Title: rab5ab RAB5A, member RAS oncogene family like, Danio rerio [Q7ZUG4]

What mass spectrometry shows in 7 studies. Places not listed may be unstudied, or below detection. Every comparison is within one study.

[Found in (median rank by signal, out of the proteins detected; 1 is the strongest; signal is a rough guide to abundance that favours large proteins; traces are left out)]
PAC2 cells; no. 550 of 6400 (1 study)
larval trunk; no. 960 of 5700 (1 study)
eye; no. 1200 of 2700 (1 study)
endothelial cells; no. 1000 of 2000 (1 study)
atrium; no. 2600 of 5300 (1 study)
sperm; no. 2600 of 4700 (1 study)
ventricle; no. 3000 of 5000 (1 study)

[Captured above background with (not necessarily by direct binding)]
AHA-labeled (4 mM, 48 h) vs unlabeled control, in BONCAT (DBCO-agarose click) pull-downs from whole zebrafish larvae: 4.4× (n=3)